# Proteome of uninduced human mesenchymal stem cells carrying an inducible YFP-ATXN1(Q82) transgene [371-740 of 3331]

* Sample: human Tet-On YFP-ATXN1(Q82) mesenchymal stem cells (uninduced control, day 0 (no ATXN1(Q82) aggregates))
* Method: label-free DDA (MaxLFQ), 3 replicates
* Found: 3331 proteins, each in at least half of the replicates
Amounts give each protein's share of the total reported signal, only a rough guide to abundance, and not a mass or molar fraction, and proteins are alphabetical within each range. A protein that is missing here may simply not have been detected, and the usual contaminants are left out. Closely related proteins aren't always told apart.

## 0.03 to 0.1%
Alcohol dehydrogenase class-3 (ADH5); Annexin A11 (ANXA11); AP-2 complex subunit alpha-1 (AP2A1); Aspartyl/asparaginyl beta-hydroxylase (ASPH); Sodium/potassium-transporting ATPase subunit alpha-1 (ATP1A1); Brain acid soluble protein 1 (BASP1); F-actin-capping protein subunit alpha-1 (CAPZA1); F-actin-capping protein subunit alpha-2 (CAPZA2); Caveolin-1 (CAV1); Cell division control protein 42 homolog (CDC42); Protein canopy homolog 2 (CNPY2); Procollagen galactosyltransferase 1 (COLGALT1); Catechol O-methyltransferase (COMT); Cysteine and glycine-rich protein 2 (CSRP2); Beta-catenin-like protein 1 (CTNNBL1); Cytochrome c (CYCS); Aspartate--tRNA ligase, cytoplasmic (DARS1); Dynactin subunit 1 (DCTN1); ATP-dependent RNA helicase A (DHX9); EH domain-containing protein 1 (EHD1); EH domain-containing protein 2 (EHD2); Eukaryotic translation initiation factor 2 subunit 3 (EIF2S3/EIF2S3B); Eukaryotic translation initiation factor 3 subunit B (EIF3B); Eukaryotic translation initiation factor 3 subunit C (EIF3C/EIF3CL); Extended synaptotagmin-1 (ESYT1); Eukaryotic peptide chain release factor subunit 1 (ETF1); Ezrin (EZR); Peptidyl-prolyl cis-trans isomerase FKBP1A (FKBP1A); Peptidyl-prolyl cis-trans isomerase FKBP9 (FKBP9); Ras GTPase-activating protein-binding protein 1 (G3BP1).
Golgi apparatus protein 1 (GLG1); Glutamate dehydrogenase 1, mitochondrial (GLUD1/GLUD2); Guanine nucleotide-binding protein G(I)/G(S)/G(T) subunit beta-1 (GNB1); Aspartate aminotransferase, mitochondrial (GOT2); Trifunctional enzyme subunit beta, mitochondrial (HADHB); Histidine--tRNA ligase, cytoplasmic (HARS1); Beta-hexosaminidase subunit beta (HEXB); High mobility group protein B1 (HMGB1/HMGB1P1); Heterogeneous nuclear ribonucleoprotein L (HNRNPL); Isocitrate dehydrogenase [NADP] cytoplasmic (IDH1); Inhibitor of nuclear factor kappa-B kinase-interacting protein (IKBIP); MICOS complex subunit MIC60 (IMMT); Microtubule-actin cross-linking factor 1, isoforms 1/2/3/4/5 (MACF1); Myristoylated alanine-rich C-kinase substrate (MARCKS); Matrin-3 (MATR3); Metallothionein-2 (MT2A/MT1M/MT1X/…); Myosin-14 (MYH14); Myosin regulatory light polypeptide 9 (MYL9); Nascent polypeptide-associated complex subunit alpha, muscle-specific form (NACA); Proliferation-associated protein 2G4 (PA2G4); Phosphoacetylglucosamine mutase (PGM3); Prohibitin 1 (PHB1); Prohibitin-2 (PHB2); D-3-phosphoglycerate dehydrogenase (PHGDH); Inorganic pyrophosphatase (PPA1); Thioredoxin-dependent peroxide reductase, mitochondrial (PRDX3); Protein arginine N-methyltransferase 1 (PRMT1); Proteasome subunit alpha type-1 (PSMA1); Proteasome subunit alpha type-5 (PSMA5); Proteasome subunit alpha type-6 (PSMA6).
Proteasome subunit alpha type-7 (PSMA7); 26S proteasome regulatory subunit 7 (PSMC2); 26S proteasome regulatory subunit 8 (PSMC5); 26S proteasome non-ATPase regulatory subunit 1 (PSMD1); 26S proteasome non-ATPase regulatory subunit 3 (PSMD3); Ras-related protein Rab-11B (RAB11B); Ras-related protein Rab-2A (RAB2A/RAB2B); Ras-related protein Rab-6A (RAB6A); Large ribosomal subunit protein uL13 (RPL13A/RPL13AP3); Large ribosomal subunit protein eL14 (RPL14); Large ribosomal subunit protein eL19 (RPL19); Large ribosomal subunit protein eL21 (RPL21); Small ribosomal subunit protein eS10 (RPS10); Small ribosomal subunit protein eS28 (RPS28); Lysosome membrane protein 2 (SCARB2); Vesicle-trafficking protein SEC22b (SEC22B); SERPINE1 mRNA-binding protein 1 (SERBP1); Serpin B6 (SERPINB6); Spermidine synthase (SRM); Signal transducer and activator of transcription 1-alpha/beta (STAT1); Serine-threonine kinase receptor-associated protein (STRAP); Transmembrane emp24 domain-containing protein 10 (TMED10); Thymosin beta-4 (TMSB4X); Tumor protein D54 (TPD52L2); Translationally-controlled tumor protein (TPT1); Tubulin beta-3 chain (TUBB3); Tubulin beta-8 chain (TUBB8); Twinfilin-2 (TWF2); Ubiquitin-conjugating enzyme E2 N (UBE2N/UBE2NL); UDP-glucose:glycoprotein glucosyltransferase 1 (UGGT1).
Valine--tRNA ligase (VARS1); X-ray repair cross-complementing protein 5 (XRCC5).

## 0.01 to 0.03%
Alanine--tRNA ligase, cytoplasmic (AARS1); Very long-chain specific acyl-CoA dehydrogenase, mitochondrial (ACADVL); Cytoplasmic aconitate hydratase (ACO1); Aconitate hydratase, mitochondrial (ACO2); Cytosolic acyl coenzyme A thioester hydrolase (ACOT7); Actin, cytoplasmic 2 (ACTG1); Alpha-centractin (ACTR1A); Adenylate kinase isoenzyme 1 (AK1); Aldo-keto reductase family 1 member A1 (AKR1A1); Aldehyde dehydrogenase X, mitochondrial (ALDH1B1); Acidic leucine-rich nuclear phosphoprotein 32 family member A (ANP32A); Aminopeptidase N (ANPEP); AP-3 complex subunit delta-1 (AP3D1); DNA repair nuclease/redox regulator APEX1 (APEX1); Adipocyte plasma membrane-associated protein (APMAP); Actin-related protein 2/3 complex subunit 3 (ARPC3); Actin-related protein 2/3 complex subunit 5 (ARPC5); Atlastin-3 (ATL3); ATP synthase F(1) complex subunit gamma, mitochondrial (ATP5F1C); ATP synthase peripheral stalk subunit b, mitochondrial (ATP5PB); ATP synthase peripheral stalk subunit d, mitochondrial (ATP5PD); ATP synthase peripheral stalk subunit OSCP, mitochondrial (ATP5PO).
V-type proton ATPase catalytic subunit A (ATP6V1A); V-type proton ATPase subunit B, brain isoform (ATP6V1B2); BAG family molecular chaperone regulator 3 (BAG3); B-cell receptor-associated protein 31 (BCAP31); Basigin (BSG); Complement component 1 Q subcomponent-binding protein, mitochondrial (C1QBP); Cysteine--tRNA ligase, cytoplasmic (CARS1); Calpastatin (CAST); Carbonyl reductase [NADPH] 1 (CBR1); CD59 glycoprotein (CD59); CD63 antigen (CD63); Hsp90 co-chaperone Cdc37 (CDC37); Clathrin light chain A (CLTA); UMP-CMP kinase (CMPK1); Cytosolic non-specific dipeptidase (CNDP2); Collagen alpha-1(V) chain (COL5A1); Coatomer subunit epsilon (COPE); Cytochrome c oxidase subunit 4 isoform 1, mitochondrial (COX4I1); Copine-3 (CPNE3); Cartilage-associated protein (CRTAP); Quinone oxidoreductase (CRYZ); Citrate synthase, mitochondrial (CS).
Cold shock domain-containing protein E1 (CSDE1); Collagen triple helix repeat-containing protein 1 (CTHRC1); Catenin beta-1 (CTNNB1); Lysosomal protective protein (CTSA); Acyl-CoA-binding protein (DBI); Dynactin subunit 2 (DCTN2); DNA damage-binding protein 1 (DDB1); Probable ATP-dependent RNA helicase DDX17 (DDX17); Probable ATP-dependent RNA helicase DDX5 (DDX5); Dihydrolipoyl dehydrogenase, mitochondrial (DLD); Dynamin-1-like protein (DNM1L); Dipeptidyl peptidase 4 (DPP4); Cytoplasmic dynein 1 intermediate chain 2 (DYNC1I2); Cytoplasmic dynein 1 light intermediate chain 2 (DYNC1LI2); Enoyl-CoA hydratase, mitochondrial (ECHS1); Early endosome antigen 1 (EEA1); Eukaryotic translation initiation factor 2 subunit 1 (EIF2S1); Eukaryotic translation initiation factor 2 subunit 2 (EIF2S2); Eukaryotic translation initiation factor 3 subunit D (EIF3D); Eukaryotic translation initiation factor 3 subunit E (EIF3E); Eukaryotic translation initiation factor 3 subunit F (EIF3F); Eukaryotic translation initiation factor 3 subunit I (EIF3I).
Eukaryotic translation initiation factor 3 subunit L (EIF3L); Eukaryotic translation initiation factor 3 subunit M (EIF3M); Elongin-C (ELOC); Endoplasmic reticulum-Golgi intermediate compartment protein 1 (ERGIC1); Erlin-2 (ERLIN2); ERO1-like protein alpha (ERO1A); Endoplasmic reticulum resident protein 29 (ERP29); Endoplasmic reticulum resident protein 44 (ERP44); S-formylglutathione hydrolase (ESD); Electron transfer flavoprotein subunit alpha, mitochondrial (ETFA); Electron transfer flavoprotein subunit beta (ETFB); Protein NOXP20 (FAM114A1); Prolyl endopeptidase FAP (FAP); Fumarate hydratase, mitochondrial (FH); Peptidyl-prolyl cis-trans isomerase FKBP3 (FKBP3); Peptidyl-prolyl cis-trans isomerase FKBP4 (FKBP4); Ferritin heavy chain (FTH1); RNA-binding protein FUS (FUS); Polypeptide N-acetylgalactosaminyltransferase 2 (GALNT2); Trifunctional purine biosynthetic protein adenosine-3 (GART); Lysosomal acid glucosylceramidase (GBA1); Rab GDP dissociation inhibitor alpha (GDI1).
Glutamine--fructose-6-phosphate aminotransferase [isomerizing] 2 (GFPT2); Beta-galactosidase (GLB1); N-acetylglucosamine-6-sulfatase (GNS); Eukaryotic peptide chain release factor GTP-binding subunit ERF3A (GSPT1); Histone H1.2 (H1-2/H1-4/H1-3); Histone H3-7 (H3-7); Hepatoma-derived growth factor (HDGF); Haloacid dehalogenase-like hydrolase domain-containing 5 (HDHD5); Adenosine 5'-monophosphoramidase HINT1 (HINT1); High mobility group protein HMG-I/HMG-Y (HMGA1); Heterogeneous nuclear ribonucleoprotein A0 (HNRNPA0); Heterogeneous nuclear ribonucleoprotein D0 (HNRNPD); Heterogeneous nuclear ribonucleoprotein D-like (HNRNPDL); 3-hydroxyacyl-CoA dehydrogenase type-2 (HSD17B10); Very-long-chain 3-oxoacyl-CoA reductase (HSD17B12); Peroxisomal multifunctional enzyme type 2 (HSD17B4); Heat shock protein beta-6 (HSPB6); E3 ubiquitin-protein ligase HUWE1 (HUWE1); Intercellular adhesion molecule 1 (ICAM1); Cation-independent mannose-6-phosphate receptor (IGF2R); Insulin-like growth factor-binding protein 7 (IGFBP7); Interleukin enhancer-binding factor 2 (ILF2).
Scaffold protein ILK (ILK); Inosine-5'-monophosphate dehydrogenase 2 (IMPDH2); Importin-7 (IPO7); Integrin alpha-1 (ITGA1); Integrin alpha-5 (ITGA5); Integrin alpha-V (ITGAV); Lysine--tRNA ligase (KARS1); KH domain-containing, RNA-binding, signal transduction-associated protein 1 (KHDRBS1); Far upstream element-binding protein 2 (KHSRP); Kinesin light chain 1 (KLC1); Kinectin (KTN1); Laminin subunit alpha-4 (LAMA4); Lysosome-associated membrane glycoprotein 1 (LAMP1); Lysosome-associated membrane glycoprotein 2 (LAMP2); Cytosol aminopeptidase (LAP3); Leucine--tRNA ligase, cytoplasmic (LARS1); LIM domain and actin-binding protein 1 (LIMA1); LIM and senescent cell antigen-like-containing domain protein 1 (LIMS1); Vesicular integral-membrane protein VIP36 (LMAN2); Lamin-B1 (LMNB1); Lamin-B2 (LMNB2); LIM domain only protein 7 (LMO7).
Lipoma-preferred partner (LPP); Leukotriene A-4 hydrolase (LTA4H); Core histone macro-H2A.1 (MACROH2A1); Mesencephalic astrocyte-derived neurotrophic factor (MANF); Microtubule-associated protein 1A (MAP1A); Mitogen-activated protein kinase 1 (MAPK1); Microtubule-associated protein RP/EB family member 1 (MAPRE1); Methionine--tRNA ligase, cytoplasmic (MARS1); Mannosyl-oligosaccharide glucosidase (MOGS); C-type mannose receptor 2 (MRC2); S-methyl-5'-thioadenosine phosphorylase (MTAP); C-1-tetrahydrofolate synthase, cytoplasmic (MTHFD1); Myotrophin (MTPN); Myeloid-derived growth factor (MYDGF); N-acetyl-D-glucosamine kinase (NAGK); Nicotinamide phosphoribosyltransferase (NAMPT); N-acetylneuraminate-9-phosphate synthase (NANS); Nucleosome assembly protein 1-like 1 (NAP1L1); Nucleosome assembly protein 1-like 4 (NAP1L4); Alpha-soluble NSF attachment protein (NAPA); NADH-ubiquinone oxidoreductase 75 kDa subunit, mitochondrial (NDUFS1); Nexilin (NEXN).
Protein Niban 2 (NIBAN2); BOS complex subunit NOMO1 (NOMO1/NOMO3/NOMO2); Non-POU domain-containing octamer-binding protein (NONO); Nucleolar protein 58 (NOP58); NAD(P)H dehydrogenase [quinone] 1 (NQO1); Vesicle-fusing ATPase (NSF); Nucleobindin-1 (NUCB1); Nucleobindin-2 (NUCB2); Nuclear migration protein nudC (NUDC); Nuclear pore complex protein Nup205 (NUP205); Nuclear transport factor 2 (NUTF2); Ornithine aminotransferase, mitochondrial (OAT); 2-oxoglutarate dehydrogenase complex component E1 (OGDH); Obg-like ATPase 1 (OLA1); Ubiquitin thioesterase OTUB1 (OTUB1); Platelet-activating factor acetylhydrolase IB subunit beta (PAFAH1B1); Platelet-activating factor acetylhydrolase IB subunit alpha2 (PAFAH1B2); Serine/threonine-protein kinase PAK 2 (PAK2); Palladin (PALLD); Alpha-parvin (PARVA); Poly(rC)-binding protein 2 (PCBP2); Protein-L-isoaspartate(D-aspartate) O-methyltransferase (PCMT1).
PDZ and LIM domain protein 1 (PDLIM1); Sister chromatid cohesion protein PDS5 homolog B (PDS5B); ATP-dependent 6-phosphofructokinase, liver type (PFKL); 6-phosphogluconolactonase (PGLS); Membrane-associated progesterone receptor component 2 (PGRMC2); Phosphatidylinositol-binding clathrin assembly protein (PICALM); Multifunctional procollagen lysine hydroxylase and glycosyltransferase LH3 (PLOD3); Purine nucleoside phosphorylase (PNP); Protein phosphatase methylesterase 1 (PPME1); Protein phosphatase 1 regulatory subunit 12A (PPP1R12A); Serine/threonine-protein phosphatase 2A catalytic subunit beta isoform (PPP2CB); Phosphoserine aminotransferase (PSAT1); Proteasome subunit alpha type-2 (PSMA2); Proteasome subunit alpha type-4 (PSMA4); Proteasome subunit beta type-1 (PSMB1); Proteasome subunit beta type-2 (PSMB2); Proteasome subunit beta type-5 (PSMB5); 26S proteasome regulatory subunit 4 (PSMC1); 26S proteasome regulatory subunit 6A (PSMC3); 26S proteasome regulatory subunit 6B (PSMC4); 26S proteasome regulatory subunit 10B (PSMC6); 26S proteasome non-ATPase regulatory subunit 11 (PSMD11).
26S proteasome non-ATPase regulatory subunit 13 (PSMD13); 26S proteasome non-ATPase regulatory subunit 6 (PSMD6); 26S proteasome non-ATPase regulatory subunit 7 (PSMD7); Proteasome activator complex subunit 1 (PSME1); Proteasome activator complex subunit 2 (PSME2); Prostaglandin E synthase 3 (PTGES3); Glutamine--tRNA ligase (QARS1); Ras-related protein Rab-14 (RAB14); Ras-related protein Rab-5C (RAB5C); Ras-related C3 botulinum toxin substrate 1 (RAC1/RAC3); UV excision repair protein RAD23 homolog B (RAD23B); Ankycorbin (RAI14); Ran-specific GTPase-activating protein (RANBP1); Ras-related protein Rap-1b (RAP1B/RAP1BL); RNA-binding motif protein, X chromosome (RBMX/RBMXL1); Aminopeptidase B (RNPEP); Large ribosomal subunit protein eL28 (RPL28); Large ribosomal subunit protein eL29 (RPL29); Large ribosomal subunit protein eL32 (RPL32); Large ribosomal subunit protein eL34 (RPL34); Large ribosomal subunit protein uL29 (RPL35); Large ribosomal subunit protein eL33 (RPL35A).
Large ribosomal subunit protein eL36 (RPL36); Large ribosomal subunit protein eL38 (RPL38); Small ribosomal subunit protein eS17 (RPS17); Small ribosomal subunit protein eS21 (RPS21); Small ribosomal subunit protein eS24 (RPS24); Small ribosomal subunit protein eS26 (RPS26/RPS26P11); Ribosomal protein eS27-like (RPS27L); RNA-splicing ligase RtcB homolog (RTCB); RNA transcription, translation and transport factor protein (RTRAF); RuvB-like 1 (RUVBL1); Protein S100-A10 (S100A10); Protein S100-A13 (S100A13); Protein S100-A4 (S100A4); Small COPII coat GTPase SAR1A (SAR1A); Sterol carrier protein 2 (SCP2); Secernin-1 (SCRN1); Succinate dehydrogenase [ubiquinone] flavoprotein subunit, mitochondrial (SDHA); Protein SEC13 homolog (SEC13); Protein transport protein Sec24D (SEC24D); Protein transport protein Sec61 subunit alpha isoform 1 (SEC61A1); Leukocyte elastase inhibitor (SERPINB1); Protein SET (SET/SETSIP).
14-3-3 protein sigma (SFN); Adapter SH3BGRL (SH3BGRL); Serine hydroxymethyltransferase, mitochondrial (SHMT2); Sulfide:quinone oxidoreductase, mitochondrial (SQOR); Serine/arginine-rich splicing factor 1 (SRSF1); Serine/arginine-rich splicing factor 3 (SRSF3); Lupus La protein (SSB); Translocon-associated protein subunit alpha (SSR1); Translocon-associated protein subunit delta (SSR4); Hsc70-interacting protein (ST13/ST13P5/ST13P4); Dolichyl-diphosphooligosaccharide--protein glycosyltransferase subunit STT3A (STT3A); Surfeit locus protein 4 (SURF4); Synaptopodin-2 (SYNPO2); Tubulin-specific chaperone A (TBCA); Transferrin receptor protein 1 (TFRC); Transmembrane emp24 domain-containing protein 7 (TMED7); Transmembrane emp24 domain-containing protein 9 (TMED9); Transmembrane protein 43 (TMEM43); Transportin-1 (TNPO1); Tripeptidyl-peptidase 1 (TPP1); Transcription intermediary factor 1-beta (TRIM28); Tubulin alpha-1C chain (TUBA1C).
UDP-N-acetylhexosamine pyrophosphorylase (UAP1); Ubiquitin-conjugating enzyme E2 L3 (UBE2L3); Ubiquitin-conjugating enzyme E2 variant 1 (UBE2V1); E3 ubiquitin-protein ligase UBR4 (UBR4); Cytochrome b-c1 complex subunit 1, mitochondrial (UQCRC1); Cytochrome b-c1 complex subunit 2, mitochondrial (UQCRC2); Ubiquitin carboxyl-terminal hydrolase 14 (USP14); Ubiquitin carboxyl-terminal hydrolase 5 (USP5); Vasodilator-stimulated phosphoprotein (VASP); Non-selective voltage-gated ion channel VDAC3 (VDAC3); Vacuolar protein sorting-associated protein 35 (VPS35); Tryptophan--tRNA ligase, cytoplasmic (WARS1); Exportin-1 (XPO1); 14-3-3 protein eta (YWHAH).